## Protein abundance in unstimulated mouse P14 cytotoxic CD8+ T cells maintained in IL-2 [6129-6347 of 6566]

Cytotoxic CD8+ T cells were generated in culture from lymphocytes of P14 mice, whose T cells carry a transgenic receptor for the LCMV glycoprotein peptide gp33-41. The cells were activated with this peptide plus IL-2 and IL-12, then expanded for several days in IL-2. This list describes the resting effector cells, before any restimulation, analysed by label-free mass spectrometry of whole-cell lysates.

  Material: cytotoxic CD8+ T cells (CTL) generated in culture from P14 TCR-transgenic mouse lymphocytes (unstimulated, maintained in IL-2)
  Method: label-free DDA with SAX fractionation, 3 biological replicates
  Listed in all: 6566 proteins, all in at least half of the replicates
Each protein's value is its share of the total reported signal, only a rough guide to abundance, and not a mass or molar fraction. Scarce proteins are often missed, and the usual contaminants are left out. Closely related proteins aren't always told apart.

Phosphoinositide 3-kinase regulatory subunit 5 (Pik3r5): 0.68 ppm; Distal membrane-arm assembly complex protein 2 (Dmac2): 0.68 ppm; Serine protease inhibitor A3G (Serpina3g): 0.68 ppm; Thioredoxin domain-containing protein 11 (Txndc11): 0.68 ppm; Metal transporter CNNM3 (Cnnm3): 0.67 ppm; von Hippel-Lindau disease tumor suppressor (Vhl): 0.67 ppm; E3 ubiquitin-protein ligase TRAIP (Traip): 0.67 ppm, seen in 2 of 3; Metalloendopeptidase OMA1, mitochondrial (Oma1): 0.67 ppm; Carboxy-terminal domain RNA polymerase II polypeptide A small phosphatase 1 (Ctdsp1): 0.67 ppm, seen in 2 of 3; Muscleblind-like protein 2 (Mbnl2): 0.67 ppm; 5'-nucleotidase domain containing 2 (Nt5dc2): 0.67 ppm; UPF0547 protein C16orf87 homolog (Q9CR55): 0.67 ppm, seen in 2 of 3; YY1-associated factor 2 (Yaf2): 0.67 ppm; Equilibrative nucleobase transporter 1 (Slc43a3): 0.66 ppm, seen in 2 of 3; Very-long-chain (3R)-3-hydroxyacyl-CoA dehydratase 2 (Hacd2): 0.66 ppm; Nucleolus and neural progenitor protein (Nepro): 0.66 ppm, seen in 2 of 3; Cytochrome c oxidase assembly protein COX16 homolog, mitochondrial (Cox16): 0.66 ppm; Protein TMED8 (Tmed8): 0.66 ppm, seen in 2 of 3; NADPH-dependent diflavin oxidoreductase 1 (Ndor1): 0.66 ppm; DNA-binding protein Rfx5 (Rfx5): 0.65 ppm; E3 ubiquitin-protein ligase TM129 (Tmem129): 0.65 ppm; Glutathione S-transferase theta-3 (Gstt3): 0.65 ppm, seen in 2 of 3; FHF complex subunit HOOK-interacting protein 1B (Fhip1b): 0.65 ppm; BTB/POZ domain-containing protein 9 (Btbd9): 0.65 ppm, seen in 2 of 3; Lysine-specific demethylase 2B (Kdm2b): 0.65 ppm, seen in 2 of 3; Alpha-ketoglutarate-dependent dioxygenase alkB homolog 7, mitochondrial (Alkbh7): 0.65 ppm, seen in 2 of 3; DNA-directed RNA polymerase III subunit RPC7 (Polr3g): 0.65 ppm.
DnaJ homolog subfamily C member 16 (Dnajc16): 0.65 ppm; rRNA N(6)-adenosine-methyltransferase METTL5 (Mettl5): 0.64 ppm, seen in 2 of 3; Tip-associated protein (Nxf3): 0.64 ppm, seen in 2 of 3; Vacuolar ATPase assembly protein VMA12 (Vma12): 0.64 ppm, seen in 2 of 3; Putative peptidyl-tRNA hydrolase PTRHD1 (Ptrhd1): 0.64 ppm; Kynurenine formamidase (Afmid): 0.64 ppm; Peroxisomal coenzyme A diphosphatase NUDT7 (Nudt7): 0.64 ppm; TSC22 domain family protein 2 (Tsc22d2): 0.64 ppm; Serine/threonine-protein kinase PAK 4 (Pak4): 0.63 ppm, seen in 2 of 3; Disks large-associated protein 4 (Dlgap4): 0.63 ppm; Regulator of telomere elongation helicase 1 (Rtel1): 0.63 ppm; Sorting nexin-25 (Snx25): 0.63 ppm, seen in 2 of 3; Transcription elongation factor A N-terminal and central domain-containing protein 2 (Tceanc2): 0.63 ppm; Transcription cofactor vestigial-like protein 4 (Vgll4): 0.63 ppm, seen in 2 of 3; Apoptosis regulatory protein Siva (Siva1): 0.63 ppm; Sodium/hydrogen exchanger 1 (Slc9a1): 0.63 ppm, seen in 2 of 3; Translation initiation factor IF-2, mitochondrial (Mtif2): 0.63 ppm, seen in 2 of 3; Rho family-interacting cell polarization regulator 2 (Ripor2): 0.63 ppm, seen in 2 of 3; AMMECR1-like protein (Ammecr1l): 0.63 ppm, seen in 2 of 3; Ubiquitin-like domain-containing CTD phosphatase 1 (Ublcp1): 0.62 ppm, seen in 2 of 3; H-2 class I histocompatibility antigen, Q10 alpha chain (H2-Q10): 0.62 ppm; Apoptosis-stimulating of p53 protein 1 (Ppp1r13b): 0.62 ppm; Natural resistance-associated macrophage protein 2 (Slc11a2): 0.62 ppm, seen in 2 of 3; Ceroid-lipofuscinosis, neuronal 6 (Cln6): 0.62 ppm, seen in 2 of 3; Lathosterol oxidase (Sc5d): 0.62 ppm; Thioredoxin reductase 3 (Txnrd3): 0.62 ppm, seen in 2 of 3; NAD-dependent protein deacetylase sirtuin-3 (Sirt3): 0.61 ppm.
Transcription initiation factor TFIID subunit 2 (Taf2): 0.61 ppm, seen in 2 of 3; Disintegrin and metalloproteinase domain-containing protein 9 (Adam9): 0.61 ppm, seen in 2 of 3; Armadillo repeat-containing protein 5 (Armc5): 0.61 ppm, seen in 2 of 3; Ubiquitin-related modifier 1 (Urm1): 0.61 ppm; Zinc finger, MYM domain containing 1 (Zmym1): 0.61 ppm, seen in 2 of 3; E3 ubiquitin-protein ligase COP1 (Cop1): 0.61 ppm; A kinase anchor protein 11 (Akap11): 0.6 ppm, seen in 2 of 3; cAMP-dependent protein kinase catalytic subunit PRKX (Prkx): 0.6 ppm, seen in 2 of 3; Macrophage immunometabolism regulator (Macir): 0.6 ppm, seen in 2 of 3; Interferon-related developmental regulator 1 (Ifrd1): 0.6 ppm; Peroxisomal membrane protein PEX13 (Pex13): 0.6 ppm, seen in 2 of 3; TBC1 domain family member 14 (Tbc1d14): 0.6 ppm, seen in 2 of 3; Ceramide synthase 4 (Cers4): 0.6 ppm, seen in 2 of 3; Histone-lysine N-methyltransferase KMT5B (Kmt5b): 0.6 ppm, seen in 2 of 3; Dual specificity protein phosphatase (Dusp9): 0.59 ppm; Ubiquitin-conjugating enzyme E2 Q2 (Ube2q2): 0.59 ppm, seen in 2 of 3; Kynurenine--oxoglutarate transaminase 3 (Kyat3): 0.59 ppm; Mediator of RNA polymerase II transcription subunit 13-like (Med13l): 0.59 ppm, seen in 2 of 3; L-xylulose reductase (Dcxr): 0.59 ppm, seen in 2 of 3; Enhancer of polycomb homolog 2 (Epc2): 0.58 ppm; Mitochondrial dynamics protein MID51 (Mief1): 0.58 ppm, seen in 2 of 3; CTD nuclear envelope phosphatase 1 (Ctdnep1): 0.58 ppm, seen in 2 of 3; Transient receptor potential cation channel subfamily M member 7 (Trpm7): 0.58 ppm, seen in 2 of 3; Cytochrome c oxidase assembly factor 5 (Coa5): 0.58 ppm, seen in 2 of 3; Unconventional myosin-XIX (Myo19): 0.58 ppm, seen in 2 of 3; S-adenosylmethionine decarboxylase proenzyme 1 (Amd1/Amd2): 0.58 ppm; Centrosome and spindle pole associated protein 1 (Cspp1): 0.58 ppm.
H(+)/Cl(-) exchange transporter 7 (Clcn7): 0.57 ppm, seen in 2 of 3; RNA polymerase I-specific transcription initiation factor RRN3 (Rrn3): 0.57 ppm, seen in 2 of 3; rRNA methyltransferase 1, mitochondrial (Mrm1): 0.57 ppm, seen in 2 of 3; Nuclear receptor coactivator 7 (Ncoa7): 0.57 ppm; E3 SUMO-protein ligase PIAS2 (Pias2): 0.57 ppm; Histone deacetylase complex subunit SAP30L (Sap30l): 0.57 ppm; Lysine-specific demethylase 6B (Kdm6b): 0.56 ppm, seen in 2 of 3; Glioma pathogenesis-related protein 1 (Glipr1): 0.56 ppm, seen in 2 of 3; 3-ketodihydrosphingosine reductase (Kdsr): 0.56 ppm; Mitochondrial import receptor subunit TOM5 homolog (Tomm5): 0.56 ppm, seen in 2 of 3; 5-taurinomethyluridine-[tRNA] synthase subunit GTPB3, mitochondrial (Gtpbp3): 0.56 ppm, seen in 2 of 3; MSL complex subunit 3 (Msl3): 0.56 ppm; Protein argonaute-1 (Ago1): 0.56 ppm; Transcription factor EB (Tfeb): 0.56 ppm, seen in 2 of 3; Transcription regulator protein BACH1 (Bach1): 0.55 ppm; Pseudouridylate synthase TRUB1 (Trub1): 0.55 ppm, seen in 2 of 3; Pyridine nucleotide-disulfide oxidoreductase domain-containing protein 1 (Pyroxd1): 0.55 ppm; Volume-regulated anion channel subunit LRRC8D (Lrrc8d): 0.55 ppm; TELO2-interacting protein 2 (Tti2): 0.55 ppm; Ankyrin repeat domain-containing protein 27 (Ankrd27): 0.55 ppm; Glutaminyl-peptide cyclotransferase-like protein (Qpctl): 0.54 ppm, seen in 2 of 3; 2'-5'-oligoadenylate synthase-like protein 1 (Oasl1): 0.54 ppm; Glycosaminoglycan xylosylkinase (Fam20b): 0.54 ppm; G patch domain and ankyrin repeat-containing protein 1 (Gpank1): 0.54 ppm, seen in 2 of 3; Transcription factor 12 (Tcf12): 0.54 ppm; Autophagy-related protein 101 (Atg101): 0.54 ppm; Ski oncogene (Ski): 0.54 ppm.
Protein fem-1 homolog B (Fem1b): 0.54 ppm; LLGL scribble cell polarity complex component 2 (Llgl2): 0.54 ppm, seen in 2 of 3; Histone-lysine N-methyltransferase KMT5C (Kmt5c): 0.54 ppm, seen in 2 of 3; Mitochondrial coenzyme A diphosphatase NUDT8 (Nudt8): 0.54 ppm; Polyamine deacetylase HDAC10 (Hdac10): 0.53 ppm; ALS2 C-terminal-like protein (Als2cl): 0.53 ppm, seen in 2 of 3; Kinesin light chain 4 (Klc4): 0.53 ppm; Unconventional myosin-X (Myo10): 0.53 ppm, seen in 2 of 3; Centrosomal protein POC5 (Poc5): 0.53 ppm; AP1AR (Ap1ar): 0.53 ppm; Wee1-like protein kinase (Wee1): 0.53 ppm, seen in 2 of 3; Cyclin-D1-binding protein 1 (Ccndbp1): 0.53 ppm; Unconventional myosin-VI (Myo6): 0.53 ppm; Tyrosine-protein kinase Fgr (Fgr): 0.53 ppm, seen in 2 of 3; Magnesium transporter MRS2 homolog, mitochondrial (Mrs2): 0.52 ppm, seen in 2 of 3; Phosphatidylserine synthase 1 (Ptdss1): 0.52 ppm; Putative ribosome-binding factor A, mitochondrial (Rbfa): 0.52 ppm, seen in 2 of 3; Protein SREK1IP1 (Srek1ip1): 0.52 ppm; Protein SCO1 homolog, mitochondrial (Sco1): 0.52 ppm; RNA 5'-monophosphate methyltransferase (Bcdin3d): 0.52 ppm, seen in 2 of 3; Centromere protein N (Cenpn): 0.52 ppm; MAP3K12-binding inhibitory protein 1 (Mbip): 0.52 ppm, seen in 2 of 3; Galactose-1-phosphate uridylyltransferase (Galt): 0.51 ppm, seen in 2 of 3; Forkhead box protein J3 (Foxj3): 0.51 ppm; ADP-ribosylation factor-binding protein GGA2 (Gga2): 0.51 ppm; Trans-Golgi network integral membrane protein 1 (Tgoln1): 0.51 ppm; YEATS domain-containing protein 2 (Yeats2): 0.5 ppm, seen in 2 of 3.
DnaJ homolog subfamily B member 2 (Dnajb2): 0.5 ppm; FERRY endosomal RAB5 effector complex subunit 3 (Ferry3): 0.5 ppm, seen in 2 of 3; Glutathione S-transferase Mu 4 (Gstm4): 0.5 ppm; Interleukin-1 receptor accessory protein (Il1rap): 0.5 ppm, seen in 2 of 3; All-trans retinoic acid-induced differentiation factor (Atraid): 0.5 ppm; Polyisoprenoid diphosphate/phosphate phosphohydrolase PLPP6 (Plpp6): 0.5 ppm, seen in 2 of 3; Chromosome transmission fidelity protein 8 homolog (Chtf8): 0.5 ppm, seen in 2 of 3; Rho guanine nucleotide exchange factor TIAM1 (Tiam1): 0.5 ppm; Mediator of RNA polymerase II transcription subunit 31 (Med31): 0.5 ppm; Armadillo repeat containing, X-linked 4 (Armcx4): 0.5 ppm, seen in 2 of 3; RB1-inducible coiled-coil protein 1 (Rb1cc1): 0.5 ppm, seen in 2 of 3; DENN domain-containing protein 3 (Dennd3): 0.5 ppm; Zinc finger protein 22 (Znf22): 0.49 ppm; PITH domain-containing protein 1 (Pithd1): 0.49 ppm, seen in 2 of 3; Small ribosomal subunit protein uS12m (Mrps12): 0.49 ppm; MAGUK p55 subfamily member 2 (Mpp2): 0.49 ppm; Zinc finger protein Gfi-1 (Gfi1): 0.49 ppm; WD repeat-containing protein 20 (Wdr20): 0.49 ppm, seen in 2 of 3; NPC intracellular cholesterol transporter 1 (Npc1): 0.49 ppm, seen in 2 of 3; Heme A synthase COX15 (Cox15): 0.49 ppm, seen in 2 of 3; Alpha-1,3-mannosyl-glycoprotein 4-beta-N-acetylglucosaminyltransferase A (Mgat4a): 0.49 ppm; F-box/SPRY domain-containing protein 1 (Fbxo45): 0.49 ppm, seen in 2 of 3; E3 ubiquitin-protein ligase synoviolin (Syvn1): 0.49 ppm, seen in 2 of 3; BCL2 like 12 (Bcl2l12): 0.48 ppm, seen in 2 of 3; Neutral amino acid transporter A (Slc1a4): 0.48 ppm, seen in 2 of 3; Phosphorylase b kinase regulatory subunit beta (Phkb): 0.48 ppm, seen in 2 of 3; Protein lin-54 homolog (Lin54): 0.48 ppm, seen in 2 of 3.
RCC1-like G exchanging factor-like protein (Rcc1l): 0.48 ppm; DNA repair protein RAD51 homolog 4 (Rad51d): 0.48 ppm; Zinc finger CCCH domain-containing protein 8 (Zc3h8): 0.47 ppm, seen in 2 of 3; Receptor-type tyrosine-protein phosphatase S (Ptprs): 0.47 ppm, seen in 2 of 3; Probable cysteine--tRNA ligase, mitochondrial (Cars2): 0.47 ppm, seen in 2 of 3; Nicotinamide riboside kinase 1 (Nmrk1): 0.47 ppm; CMP-sialic acid transporter (Slc35a1): 0.47 ppm, seen in 2 of 3; AP-3 complex subunit mu-2 (Ap3m2): 0.46 ppm, seen in 2 of 3; Tight junction-associated protein 1 (Tjap1): 0.46 ppm, seen in 2 of 3; UAP56-interacting factor (Fyttd1): 0.46 ppm, seen in 2 of 3; UBX domain-containing protein 8 (Ubxn8): 0.46 ppm, seen in 2 of 3; Programmed cell death protein 7 (Pdcd7): 0.46 ppm; Serine hydrolase RBBP9 (Rbbp9): 0.46 ppm, seen in 2 of 3; Scm-like with four MBT domains protein 1 (Sfmbt1): 0.46 ppm; Kelch-like protein 11 (Klhl11): 0.45 ppm; Solute carrier family 35 member B1 (Slc35b1): 0.45 ppm, seen in 2 of 3; Leucine-rich repeat-containing protein 20 (Lrrc20): 0.45 ppm, seen in 2 of 3; CASP8-associated protein 2 (Casp8ap2): 0.45 ppm; Zinc finger protein 428 (Znf428): 0.45 ppm; Sulfhydryl oxidase 2 (Qsox2): 0.45 ppm, seen in 2 of 3; NCK-interacting protein with SH3 domain (Nckipsd): 0.45 ppm; Intraflagellar transport protein 140 homolog (Ift140): 0.45 ppm; Folliculin-interacting protein 1 (Fnip1): 0.45 ppm, seen in 2 of 3; Endosomal/lysosomal proton channel TMEM175 (Tmem175): 0.45 ppm, seen in 2 of 3; Vascular endothelial zinc finger 1 (Vezf1): 0.44 ppm, seen in 2 of 3; Run domain Beclin-1-interacting and cysteine-rich domain-containing protein (Rubcn): 0.44 ppm; ATP-binding cassette sub-family G member 1 (Abcg1): 0.44 ppm, seen in 2 of 3.
Protein N-terminal glutamine amidohydrolase (Ntaq1): 0.44 ppm, seen in 2 of 3; Kelch-like protein 22 (Klhl22): 0.44 ppm, seen in 2 of 3; Phosphatidylinositol 3-kinase regulatory subunit beta (Pik3r2): 0.44 ppm, seen in 2 of 3; Serine/threonine-protein kinase Nek8 (Nek8): 0.44 ppm; TRAF family member-associated NF-kappa-B activator (Tank): 0.44 ppm, seen in 2 of 3; Leucine zipper protein 1 (Luzp1): 0.44 ppm, seen in 2 of 3; Peroxisomal 2,4-dienoyl-CoA reductase [(3E)-enoyl-CoA-producing] (Decr2): 0.43 ppm; Ubiquitin carboxyl-terminal hydrolase 42 (Usp42): 0.43 ppm; Solute carrier family 12 member 2 (Slc12a2): 0.43 ppm, seen in 2 of 3; MARCKS-related protein (Marcksl1): 0.43 ppm; Protein FAM222B (Fam222b): 0.43 ppm, seen in 2 of 3; Charged multivesicular body protein 1B2 (Chmp1b2): 0.43 ppm; Hypoxia-inducible factor 1-alpha (Hif1a): 0.43 ppm, seen in 2 of 3; Bcl-2-binding component 3 (Bbc3): 0.42 ppm; Protein S100-A1 (S100a1): 0.42 ppm; Akirin-2 (Akirin2): 0.42 ppm, seen in 2 of 3; Mitochondrial adenyl nucleotide antiporter SLC25A25 (Slc25a25): 0.42 ppm; Cilia- and flagella-associated protein 97 (Cfap97): 0.42 ppm, seen in 2 of 3; Maestro heat-like repeat-containing protein family member 2B (Mroh2b): 0.42 ppm, seen in 2 of 3; Protein FAM204A (Fam204a): 0.42 ppm, seen in 2 of 3; Fascin (Fscn1): 0.42 ppm, seen in 2 of 3; Autophagy-related protein 9A (Atg9a): 0.42 ppm, seen in 2 of 3; Atrophin-1 (Atn1): 0.42 ppm, seen in 2 of 3; Vasculin-like protein 1 (Gpbp1l1): 0.42 ppm, seen in 2 of 3; Phosphatase and actin regulator 4 (Phactr4): 0.41 ppm; E3 ubiquitin-protein ligase RNF187 (Rnf187): 0.41 ppm, seen in 2 of 3; Large ribosomal subunit protein mL66 (Mrps18a): 0.41 ppm, seen in 2 of 3.
Tyrosine-protein kinase TXK (Txk): 0.41 ppm; Ubiquitin-conjugating enzyme E2 J2 (Ube2j2): 0.41 ppm, seen in 2 of 3; Autophagy-related protein 13 (Atg13): 0.4 ppm, seen in 2 of 3.